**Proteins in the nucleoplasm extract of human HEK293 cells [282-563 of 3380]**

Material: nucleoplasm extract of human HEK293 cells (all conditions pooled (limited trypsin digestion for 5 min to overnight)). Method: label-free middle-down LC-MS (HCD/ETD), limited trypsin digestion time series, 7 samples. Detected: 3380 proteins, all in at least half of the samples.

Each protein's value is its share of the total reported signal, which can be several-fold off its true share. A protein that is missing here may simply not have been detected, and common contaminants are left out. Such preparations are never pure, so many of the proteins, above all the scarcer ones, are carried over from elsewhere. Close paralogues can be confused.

| gene name | description | share (%) | usual location |
| --- | --- | --- | --- |
| HP1BP3 | Heterochromatin protein 1-binding protein 3 | 0.068 | nucleus and chromosome |
| LDHA | L-lactate dehydrogenase A chain | 0.068 | cytoplasm |
| YARS1 | Tyrosine--tRNA ligase, cytoplasmic | 0.067 | cytoplasm and nucleus |
| RPS29 | Small ribosomal subunit protein uS14 | 0.067 | cytoplasm and cytosol |
| NOC3L | Nucleolar complex protein 3 homolog | 0.067 | nucleus and nucleolus |
| CHTOP | Chromatin target of PRMT1 protein | 0.067 | nucleus and nucleolus |
| NEFM | Neurofilament medium polypeptide | 0.066 | cytoplasm and cytoskeleton |
| DHX15 | ATP-dependent RNA helicase DHX15 | 0.066 | nucleus and nucleolus |
| DKC1 | H/ACA ribonucleoprotein complex subunit DKC1 | 0.065 | nucleus and nucleolus |
| CHD4 | Chromodomain-helicase-DNA-binding protein 4 | 0.065 | nucleus and cytoplasm |
| SF3B3 | Splicing factor 3B subunit 3 | 0.065 | nucleus |
| EFTUD2 | 116 kDa U5 small nuclear ribonucleoprotein component | 0.065 | nucleus |
| CCT4 | T-complex protein 1 subunit delta | 0.065 | cytoplasm and melanosome |
| EPB41L2 | Band 4.1-like protein 2 | 0.065 | cytoplasm and cytoskeleton |
| ZNF326 | DBIRD complex subunit ZNF326 | 0.065 | nucleus |
| PSPC1 | Paraspeckle component 1 | 0.065 | nucleus and nucleolus |
| MDH1 | Malate dehydrogenase, cytoplasmic | 0.064 | cytoplasm and cytosol |
| SLIRP | SRA stem-loop-interacting RNA-binding protein, mitochondrial | 0.064 | mitochondrion and nucleus |
| CDC5L | Cell division cycle 5-like protein | 0.064 | nucleus and cytoplasm |
| RUVBL2 | RuvB-like 2 | 0.064 | nucleus and nucleoplasm |
| MCM4 | DNA replication licensing factor MCM4 | 0.064 | nucleus and chromosome |
| MYBBP1A | Myb-binding protein 1A | 0.063 | cytoplasm and nucleus |
| CKMT1A | Creatine kinase U-type, mitochondrial | 0.063 | mitochondrion |
| SNRPC | U1 small nuclear ribonucleoprotein C | 0.063 | nucleus |
| SRSF5 | Serine/arginine-rich splicing factor 5 | 0.063 | nucleus |
| CHCHD3 | MICOS complex subunit MIC19 | 0.063 | mitochondrion and cytoplasm |
| EIF3A | Eukaryotic translation initiation factor 3 subunit A | 0.063 | cytoplasm |
| ILF2 | Interleukin enhancer-binding factor 2 | 0.063 | nucleus and nucleolus |
| PRDX2 | Peroxiredoxin-2 | 0.062 | cytoplasm |
| SF1 | Splicing factor 1 | 0.062 | nucleus |
| ZC3H4 | Zinc finger CCCH domain-containing protein 4 | 0.062 | chromosome |
| TOMM70 | Mitochondrial import receptor subunit TOM70 | 0.062 | mitochondrion |
| STMN1 | Stathmin | 0.062 | cytoplasm and cytoskeleton |
| HINT1 | Adenosine 5'-monophosphoramidase HINT1 | 0.062 | cytoplasm and nucleus |
| EEF1D | Elongation factor 1-delta | 0.061 | nucleus |
| FTSJ3 | pre-rRNA 2'-O-ribose RNA methyltransferase FTSJ3 | 0.061 | nucleus and nucleolus |
| SAP18 | Histone deacetylase complex subunit SAP18 | 0.061 | nucleus and cytoplasm |
| RPL18A | Large ribosomal subunit protein eL20 | 0.061 | cytoplasm |
| CBX3 | Chromobox protein homolog 3 | 0.06 | nucleus |
| SON | Protein SON | 0.06 | nucleus |
| NOP58 | Nucleolar protein 58 | 0.059 | nucleus and nucleolus |
| CCT3 | T-complex protein 1 subunit gamma | 0.059 | cytoplasm |
| RANBP1 | Ran-specific GTPase-activating protein | 0.059 |  |
| EEF1B2 | Elongation factor 1-beta | 0.059 |  |
| AK2 | Adenylate kinase 2, mitochondrial | 0.059 | mitochondrion |
| NASP | Nuclear autoantigenic sperm protein | 0.058 | cytoplasm and nucleus |
| TP53 | Cellular tumor antigen p53 | 0.058 | cytoplasm and nucleus |
| DNAJC8 | DnaJ homolog subfamily C member 8 | 0.058 | nucleus |
| SF3A1 | Splicing factor 3A subunit 1 | 0.058 | nucleus |
| POLDIP3 | Polymerase delta-interacting protein 3 | 0.058 | nucleus and cytoplasm |
| RPL9 | Large ribosomal subunit protein uL6 | 0.058 | cytoplasm |
| DAZAP1 | DAZ-associated protein 1 | 0.058 | cytoplasm and nucleus |
| RPL36A | Large ribosomal subunit protein eL42 | 0.057 | cytoplasm |
| RRS1 | Ribosome biogenesis regulatory protein homolog | 0.057 | nucleus and nucleolus |
| RAD50 | DNA repair protein RAD50 | 0.057 | nucleus and chromosome |
| FEN1 | Flap endonuclease 1 | 0.057 | nucleus and nucleolus |
| SNRNP70 | U1 small nuclear ribonucleoprotein 70 kDa | 0.057 | nucleus and nucleoplasm |
| ACTC1/ACTA1 | Actin, alpha cardiac muscle 1 | 0.057 | cytoplasm and cytoskeleton |
| IDH3A | Isocitrate dehydrogenase [NAD] subunit alpha, mitochondrial | 0.057 | mitochondrion |
| SUMO1 | Small ubiquitin-related modifier 1 | 0.057 | nucleus and cytoplasm |
| RPL23 | Large ribosomal subunit protein uL14 | 0.056 | cytoplasm |
| CCT8 | T-complex protein 1 subunit theta | 0.056 | cytoplasm and cytoskeleton |
| ACTG1 | Actin, cytoplasmic 2 | 0.056 | cytoplasm and cytoskeleton |
| SERPINH1 | Serpin H1 | 0.056 | endoplasmic reticulum |
| GSTP1 | Glutathione S-transferase P | 0.056 | cytoplasm and mitochondrion |
| TRA2A | Transformer-2 protein homolog alpha | 0.055 | nucleus |
| TBCA | Tubulin-specific chaperone A | 0.055 | cytoplasm and cytoskeleton |
| CCT5 | T-complex protein 1 subunit epsilon | 0.055 | cytoplasm and cytoskeleton |
| DBN1 | Drebrin | 0.055 | cytoplasm and cell projection |
| GTF2I | General transcription factor II-I | 0.055 | cytoplasm and nucleus |
| RTCB | RNA-splicing ligase RtcB homolog | 0.054 | nucleus and cytoplasm |
| PDCD11 | Protein RRP5 homolog | 0.054 | nucleus and nucleolus |
| RPL30 | Large ribosomal subunit protein eL30 | 0.054 | cytoplasm |
| NUP205 | Nuclear pore complex protein Nup205 | 0.054 | nucleus and nuclear pore complex |
| FUS | RNA-binding protein FUS | 0.053 | nucleus |
| CS | Citrate synthase, mitochondrial | 0.053 | mitochondrion |
| SMARCC1 | SWI/SNF complex subunit SMARCC1 | 0.053 | nucleus and cytoplasm |
| ATP5F1E | ATP synthase F(1) complex subunit epsilon, mitochondrial | 0.053 | mitochondrion |
| HMGB3 | High mobility group protein B3 | 0.053 | nucleus and chromosome |
| GRPEL1 | GrpE protein homolog 1, mitochondrial | 0.053 | mitochondrion |
| PLEC | Plectin | 0.052 | cytoplasm and cytoskeleton |
| BTF3 | Transcription factor BTF3 | 0.052 | cytoplasm and nucleus |
| GNL3 | Guanine nucleotide-binding protein-like 3 | 0.052 | nucleus and nucleolus |
| LBR | Delta(14)-sterol reductase LBR | 0.052 | nucleus and endoplasmic reticulum |
| POM121C | Nuclear envelope pore membrane protein POM 121C | 0.052 | nucleus and nuclear pore complex |
| HSPA4 | Heat shock 70 kDa protein 4 | 0.052 | cytoplasm |
| FKBP4 | Peptidyl-prolyl cis-trans isomerase FKBP4 | 0.051 | cytoplasm and cytosol |
| SNW1 | SNW domain-containing protein 1 | 0.051 | nucleus |
| EZR | Ezrin | 0.051 | apical cell membrane and cell projection |
| HADH | Hydroxyacyl-coenzyme A dehydrogenase, mitochondrial | 0.051 | mitochondrion |
| RPS10 | Small ribosomal subunit protein eS10 | 0.051 | cytoplasm and nucleus |
| PHF6 | PHD finger protein 6 | 0.051 | nucleus and nucleolus |
| CCT7 | T-complex protein 1 subunit eta | 0.05 | cytoplasm |
| UCHL1 | Ubiquitin carboxyl-terminal hydrolase isozyme L1 | 0.05 | cytoplasm and endoplasmic reticulum |
| RPS9 | Small ribosomal subunit protein uS4 | 0.05 | cytoplasm and nucleus |
| PABPC1/PABPC3 | Polyadenylate-binding protein 1 | 0.05 | cytoplasm and stress granule |
| PABPN1/BCL2L2 | Polyadenylate-binding protein 2 | 0.05 | nucleus and cytoplasm |
| UQCRC2 | Cytochrome b-c1 complex subunit 2, mitochondrial | 0.05 | mitochondrion |
| TCERG1 | Transcription elongation regulator 1 | 0.05 | nucleus |
| EIF4H | Eukaryotic translation initiation factor 4H | 0.049 | cytoplasm and perinuclear region |
| CIRBP | Cold-inducible RNA-binding protein | 0.049 | nucleus and nucleoplasm |
| RPS27A | Ubiquitin-ribosomal protein eS31 fusion protein | 0.049 | cytoplasm and nucleus |
| EIF4A1 | Eukaryotic initiation factor 4A-I | 0.049 | cytoplasm and perinuclear region |
| CSTF2 | Cleavage stimulation factor subunit 2 | 0.049 | nucleus |
| MCM7 | DNA replication licensing factor MCM7 | 0.048 | nucleus and chromosome |
| SRP14 | Signal recognition particle 14 kDa protein | 0.048 | cytoplasm |
| SRSF10 | Serine/arginine-rich splicing factor 10 | 0.048 | nucleus and cytoplasm |
| EMD | Emerin | 0.048 | nucleus |
| RBM25 | RNA-binding protein 25 | 0.048 | nucleus and cytoplasm |
| API5 | Apoptosis inhibitor 5 | 0.048 | nucleus and cytoplasm |
| DDX1 | ATP-dependent RNA helicase DDX1 | 0.048 | nucleus and cytoplasm |
| A0A096LPI6 | Uncharacterized protein | 0.048 |  |
| SRSF7 | Serine/arginine-rich splicing factor 7 | 0.047 | nucleus and cytoplasm |
| ATRX | Transcriptional regulator ATRX | 0.047 | nucleus and chromosome |
| CORO1C | Coronin-1C | 0.047 | cell membrane and cell projection |
| P4HB | Protein disulfide-isomerase | 0.047 | endoplasmic reticulum and melanosome |
| EEF1G | Elongation factor 1-gamma | 0.047 |  |
| PUF60 | Poly(U)-binding-splicing factor PUF60 | 0.047 | nucleus |
| MCM6 | DNA replication licensing factor MCM6 | 0.047 | nucleus and chromosome |
| GNB1 | Guanine nucleotide-binding protein G(I)/G(S)/G(T) subunit beta-1 | 0.047 |  |
| APEX1 | DNA repair nuclease/redox regulator APEX1 | 0.046 | nucleus and nucleolus |
| H2AZ1 | Histone H2A.Z | 0.046 | nucleus and chromosome |
| RBM4 | RNA-binding protein 4 | 0.046 | nucleus and nucleolus |
| RPL37 | Large ribosomal subunit protein eL37 | 0.046 | cytoplasm |
| RPS24 | Small ribosomal subunit protein eS24 | 0.046 | cytoplasm and nucleus |
| PYCR1 | Pyrroline-5-carboxylate reductase 1, mitochondrial | 0.046 | mitochondrion |
| RACK1 | Small ribosomal subunit protein RACK1 | 0.046 | cell membrane and cytoplasm |
| MCM3 | DNA replication licensing factor MCM3 | 0.046 | nucleus and chromosome |
| RPA1 | Replication protein A 70 kDa DNA-binding subunit | 0.045 | nucleus and pml body |
| IARS2 | Isoleucine--tRNA ligase, mitochondrial | 0.045 | mitochondrion |
| HNRNPH2 | Heterogeneous nuclear ribonucleoprotein H2 | 0.045 | nucleus and nucleoplasm |
| NUCKS1 | Nuclear ubiquitous casein and cyclin-dependent kinase substrate 1 | 0.045 | nucleus and chromosome |
| SYNCRIP | Heterogeneous nuclear ribonucleoprotein Q | 0.045 | cytoplasm and microsome |
| USP39 | Ubiquitin carboxyl-terminal hydrolase 39 | 0.045 | nucleus |
| AIFM1 | Apoptosis-inducing factor 1, mitochondrial | 0.045 | mitochondrion and cytoplasm |
| H1-0 | Histone H1.0 | 0.045 | nucleus and chromosome |
| ATP2A2 | Sarcoplasmic/endoplasmic reticulum calcium ATPase 2 | 0.045 | endoplasmic reticulum and sarcoplasmic reticulum membrane |
| RAE1 | mRNA export factor RAE1 | 0.045 | cytoplasm and nucleus |
| SUCLG1 | Succinate--CoA ligase [ADP/GDP-forming] subunit alpha, mitochondrial | 0.044 | mitochondrion |
| SNRPD3 | Small nuclear ribonucleoprotein Sm D3 | 0.044 | cytoplasm and cytosol |
| FHL1 | Four and a half LIM domains protein 1 | 0.044 | cytoplasm and nucleus |
| SMARCA5 | SWI/SNF-related matrix-associated actin-dependent regulator of chromatin subfamily A member 5 | 0.044 | nucleus and chromosome |
| IDH2 | Isocitrate dehydrogenase [NADP], mitochondrial | 0.044 | mitochondrion |
| CTNND1 | Catenin delta-1 | 0.044 | cell junction and adherens junction |
| ALDH2 | Aldehyde dehydrogenase, mitochondrial | 0.043 | mitochondrion |
| PHF5A | PHD finger-like domain-containing protein 5A | 0.043 | nucleus |
| IK | Protein Red | 0.043 | nucleus and nucleoplasm |
| MTA2 | Metastasis-associated protein MTA2 | 0.043 | nucleus |
| DDX46 | Probable ATP-dependent RNA helicase DDX46 | 0.043 |  |
| GANAB | Neutral alpha-glucosidase AB | 0.043 | endoplasmic reticulum and Golgi |
| HNRNPUL1 | Heterogeneous nuclear ribonucleoprotein U-like protein 1 | 0.043 | nucleus |
| TXN | Thioredoxin | 0.043 | nucleus and cytoplasm |
| FKBP3 | Peptidyl-prolyl cis-trans isomerase FKBP3 | 0.043 | nucleus |
| ACTN4 | Alpha-actinin-4 | 0.042 | nucleus and cytoplasm |
| RPL35A | Large ribosomal subunit protein eL33 | 0.042 | cytoplasm |
| RANGAP1 | Ran GTPase-activating protein 1 | 0.042 | cytoplasm and nucleus |
| ACAA2 | 3-ketoacyl-CoA thiolase, mitochondrial | 0.042 | mitochondrion |
| PNPT1 | Polyribonucleotide nucleotidyltransferase 1, mitochondrial | 0.042 | cytoplasm and mitochondrion |
| UQCRB | Cytochrome b-c1 complex subunit 7 | 0.042 | mitochondrion |
| RBM28 | RNA-binding protein 28 | 0.041 | nucleus and nucleolus |
| YBX1 | Y-box-binding protein 1 | 0.041 | cytoplasm and nucleus |
| YWHAZ | 14-3-3 protein zeta/delta | 0.041 | cytoplasm and melanosome |
| HDLBP | Vigilin | 0.04 | cytoplasm and nucleus |
| SUMO2 | Small ubiquitin-related modifier 2 | 0.04 | nucleus and pml body |
| HCFC1 | Host cell factor 1 | 0.04 | cytoplasm and nucleus |
| DHX30 | ATP-dependent RNA helicase DHX30 | 0.04 | cytoplasm and mitochondrion |
| DLD | Dihydrolipoyl dehydrogenase, mitochondrial | 0.039 | mitochondrion and nucleus |
| RBBP7 | Histone-binding protein RBBP7 | 0.039 | nucleus |
| NNT | NAD(P) transhydrogenase, mitochondrial | 0.039 | mitochondrion |
| RRP1B | Ribosomal RNA processing protein 1 homolog B | 0.039 | nucleus and nucleolus |
| HMGN3 | High mobility group nucleosome-binding domain-containing protein 3 | 0.039 | nucleus |
| RPL38 | Large ribosomal subunit protein eL38 | 0.039 | cytoplasm |
| SLTM | SAFB-like transcription modulator | 0.039 | nucleus |
| COQ6 | Ubiquinone biosynthesis monooxygenase COQ6, mitochondrial | 0.039 | mitochondrion and Golgi |
| EBNA1BP2 | Probable rRNA-processing protein EBP2 | 0.039 | nucleus and nucleolus |
| NIPSNAP1 | Protein NipSnap homolog 1 | 0.039 | mitochondrion |
| NUP98 | Nuclear pore complex protein Nup98-Nup96 | 0.038 | nucleus and nuclear pore complex |
| KPNA2 | Importin subunit alpha-1 | 0.038 | cytoplasm and nucleus |
| YWHAB | 14-3-3 protein beta/alpha | 0.038 | cytoplasm and melanosome |
| PARK7 | Parkinson disease protein 7 | 0.038 | cell membrane and cytoplasm |
| RNPS1 | RNA-binding protein with serine-rich domain 1 | 0.038 | nucleus and cytoplasm |
| SNRPE | Small nuclear ribonucleoprotein E | 0.037 | cytoplasm and cytosol |
| LUC7L3 | Luc7-like protein 3 | 0.037 | nucleus |
| SNRPB/SNRPN | Small nuclear ribonucleoprotein-associated proteins B and B' | 0.037 | cytoplasm and cytosol |
| SDHB | Succinate dehydrogenase [ubiquinone] iron-sulfur subunit, mitochondrial | 0.037 | mitochondrion |
| GMPS | GMP synthase [glutamine-hydrolyzing] | 0.037 | cytoplasm and cytosol |
| SNRPD2 | Small nuclear ribonucleoprotein Sm D2 | 0.037 | cytoplasm and cytosol |
| EIF1 | Eukaryotic translation initiation factor 1 | 0.036 | cytoplasm |
| SRP9 | Signal recognition particle 9 kDa protein | 0.036 | cytoplasm |
| ACLY | ATP-citrate synthase | 0.036 | cytoplasm and cytosol |
| ZC3H11A | Zinc finger CCCH domain-containing protein 11A | 0.036 | nucleus |
| CPSF7 | Cleavage and polyadenylation specificity factor subunit 7 | 0.036 | nucleus and cytoplasm |
| ALDH1B1 | Aldehyde dehydrogenase X, mitochondrial | 0.036 | mitochondrion |
| HSD17B12 | Very-long-chain 3-oxoacyl-CoA reductase | 0.036 | endoplasmic reticulum |
| GTPBP4 | GTP-binding protein 4 | 0.036 | nucleus and nucleolus |
| CAND1 | Cullin-associated NEDD8-dissociated protein 1 | 0.036 | cytoplasm and nucleus |
| LETM1 | Mitochondrial proton/calcium exchanger protein | 0.036 | mitochondrion |
| PRDX6 | Peroxiredoxin-6 | 0.036 | cytoplasm and lysosome |
| SNRNP40 | U5 small nuclear ribonucleoprotein 40 kDa protein | 0.035 | nucleus |
| ZFR | Zinc finger RNA-binding protein | 0.035 | nucleus and cytoplasm |
| CTBP2 | C-terminal-binding protein 2 | 0.035 | nucleus and synapse |
| U2SURP | U2 snRNP-associated SURP motif-containing protein | 0.035 | nucleus |
| MYL6 | Myosin light polypeptide 6 | 0.035 |  |
| MACROH2A1 | Core histone macro-H2A.1 | 0.035 | nucleus and chromosome |
| FDXR | NADPH:adrenodoxin oxidoreductase, mitochondrial | 0.035 | mitochondrion |
| RPS27 | Small ribosomal subunit protein eS27 | 0.035 | cytoplasm and nucleus |
| RBM3 | RNA-binding protein 3 | 0.035 | nucleus and cytoplasm |
| PAICS | Bifunctional phosphoribosylaminoimidazole carboxylase/phosphoribosylaminoimidazole succinocarboxamide synthetase | 0.035 |  |
| PRPF6 | Pre-mRNA-processing factor 6 | 0.035 | nucleus and nucleoplasm |
| PRP4K | Serine/threonine-protein kinase PRP4 homolog | 0.034 | nucleus and chromosome |
| SMARCE1 | SWI/SNF-related matrix-associated actin-dependent regulator of chromatin subfamily E member 1 | 0.034 | nucleus |
| MCM2 | DNA replication licensing factor MCM2 | 0.034 | nucleus and chromosome |
| BRIX1 | Ribosome biogenesis protein BRX1 homolog | 0.034 | nucleus and nucleolus |
| FLNA | Filamin-A | 0.034 | cytoplasm and cell cortex |
| DLAT | Dihydrolipoyllysine-residue acetyltransferase component of pyruvate dehydrogenase complex, mitochondrial | 0.034 | mitochondrion |
| UQCRFS1/UQCRFS1P1 | Cytochrome b-c1 complex subunit Rieske, mitochondrial | 0.034 | mitochondrion |
| NUDT21 | Cleavage and polyadenylation specificity factor subunit 5 | 0.034 | nucleus and cytoplasm |
| MTHFD2 | Bifunctional methylenetetrahydrofolate dehydrogenase/cyclohydrolase, mitochondrial | 0.034 | mitochondrion |
| RRBP1 | Ribosome-binding protein 1 | 0.034 | endoplasmic reticulum |
| FAU | Ubiquitin-like FUBI-ribosomal protein eS30 fusion protein | 0.034 | cytoplasm and nucleus |
| NAP1L1 | Nucleosome assembly protein 1-like 1 | 0.034 | nucleus and melanosome |
| PPIG | Peptidyl-prolyl cis-trans isomerase G | 0.034 | nucleus |
| HDGFL2 | Hepatoma-derived growth factor-related protein 2 | 0.034 | nucleus and cytoplasm |
| GDI2 | Rab GDP dissociation inhibitor beta | 0.033 | cytoplasm and membrane |
| GART | Trifunctional purine biosynthetic protein adenosine-3 | 0.033 |  |
| NDUFA2 | NADH dehydrogenase [ubiquinone] 1 alpha subcomplex subunit 2 | 0.033 | mitochondrion |
| NUP153 | Nuclear pore complex protein Nup153 | 0.033 | nucleus and nuclear pore complex |
| COX5A | Cytochrome c oxidase subunit 5A, mitochondrial | 0.033 | mitochondrion |
| RBM26 | RNA-binding protein 26 | 0.033 |  |
| SEPTIN7 | Septin-7 | 0.033 | cytoplasm and chromosome |
| MRE11 | Double-strand break repair protein MRE11 | 0.033 | nucleus and chromosome |
| MARCKSL1 | MARCKS-related protein | 0.033 | cytoplasm and cytoskeleton |
| H2BC11 | Histone H2B type 1-J | 0.033 | nucleus and chromosome |
| SLC25A3 | Solute carrier family 25 member 3 | 0.033 | mitochondrion |
| CAPZA1 | F-actin-capping protein subunit alpha-1 | 0.033 | cytoplasm and cytoskeleton |
| NDUFS1 | NADH-ubiquinone oxidoreductase 75 kDa subunit, mitochondrial | 0.033 | mitochondrion |
| BOP1 | Ribosome biogenesis protein BOP1 | 0.033 | nucleus and nucleolus |
| RPL22 | Large ribosomal subunit protein eL22 | 0.033 | cytoplasm |
| RPL37A | Large ribosomal subunit protein eL43 | 0.033 | cytoplasm |
| BMS1 | Ribosome biogenesis protein BMS1 homolog | 0.032 | nucleus and nucleolus |
| VAPB | Vesicle-associated membrane protein-associated protein B/C | 0.032 | endoplasmic reticulum |
| H2AC6 | Histone H2A type 1-C | 0.032 | nucleus and chromosome |
| NSF | Vesicle-fusing ATPase | 0.032 | cytoplasm |
| HDGF | Hepatoma-derived growth factor | 0.032 | nucleus and cytoplasm |
| ZC3H13 | Zinc finger CCCH domain-containing protein 13 | 0.032 | nucleus and nucleoplasm |
| XPO5 | Exportin-5 | 0.032 | nucleus and cytoplasm |
| COX5B | Cytochrome c oxidase subunit 5B, mitochondrial | 0.032 | mitochondrion |
| NDUFA5 | NADH dehydrogenase [ubiquinone] 1 alpha subcomplex subunit 5 | 0.032 | mitochondrion |
| PRKAR2A | cAMP-dependent protein kinase type II-alpha regulatory subunit | 0.032 | cytoplasm and cell membrane |
| CBX5 | Chromobox protein homolog 5 | 0.032 | nucleus and chromosome |
| MFAP1 | Microfibrillar-associated protein 1 | 0.031 | nucleus |
| MRPL11 | Large ribosomal subunit protein uL11m | 0.031 | mitochondrion |
| CDK1 | Cyclin-dependent kinase 1 | 0.031 | nucleus and cytoplasm |
| CAST | Calpastatin | 0.031 |  |
| EIF2S3/EIF2S3B | Eukaryotic translation initiation factor 2 subunit 3 | 0.031 | cytoplasm and cytosol |
| WAC | WW domain-containing adapter protein with coiled-coil | 0.031 | nucleus |
| MYEF2 | Myelin expression factor 2 | 0.031 | nucleus |
| STXBP3 | Syntaxin-binding protein 3 | 0.031 | cytoplasm and cytosol |
| SLC25A6 | ADP/ATP translocase 3 | 0.031 | mitochondrion and membrane |
| CCAR2 | Cell cycle and apoptosis regulator protein 2 | 0.03 | nucleus and cytoplasm |
| RBM17 | Splicing factor 45 | 0.03 | nucleus |
| ATP5F1C | ATP synthase F(1) complex subunit gamma, mitochondrial | 0.03 | mitochondrion |
| DPY30 | Protein dpy-30 homolog | 0.03 | nucleus and Golgi |
| MAP4 | Microtubule-associated protein 4 | 0.03 | cytoplasm and cytoskeleton |
| NUP155 | Nuclear pore complex protein Nup155 | 0.03 | nucleus and nuclear pore complex |
| DDX18 | ATP-dependent RNA helicase DDX18 | 0.03 | nucleus and nucleolus |
| YTHDC1 | YTH domain-containing protein 1 | 0.03 | nucleus |
| TLN1 | Talin-1 | 0.03 | cell projection and ruffle membrane |
| ANXA2 | Annexin A2 | 0.03 | secreted and extracellular space |
| MAGOHB | Protein mago nashi homolog 2 | 0.029 | nucleus |
| SMARCA4 | SWI/SNF-related matrix-associated actin-dependent regulator of chromatin subfamily A member 4 | 0.029 | nucleus |
| RPS26/RPS26P11 | Small ribosomal subunit protein eS26 | 0.029 | cytoplasm and cytosol |
| TCP1 | T-complex protein 1 subunit alpha | 0.029 | cytoplasm and cytosol |
| ST13/ST13P5 | Hsc70-interacting protein | 0.029 | cytoplasm |
| DDX42 | ATP-dependent RNA helicase DDX42 | 0.029 | cytoplasm and nucleus |
| CPSF6 | Cleavage and polyadenylation specificity factor subunit 6 | 0.029 | nucleus and nucleoplasm |
| NAT10 | RNA cytidine acetyltransferase | 0.029 | nucleus and nucleolus |
| SLC3A2 | Amino acid transporter heavy chain SLC3A2 | 0.029 | apical cell membrane and cell membrane |
| YLPM1 | YLP motif-containing protein 1 | 0.029 | nucleus |
| INA | Alpha-internexin | 0.029 |  |
| DDX23 | Probable ATP-dependent RNA helicase DDX23 | 0.028 | nucleus and chromosome |
| ALDH7A1 | Alpha-aminoadipic semialdehyde dehydrogenase | 0.028 | cytoplasm and cytosol |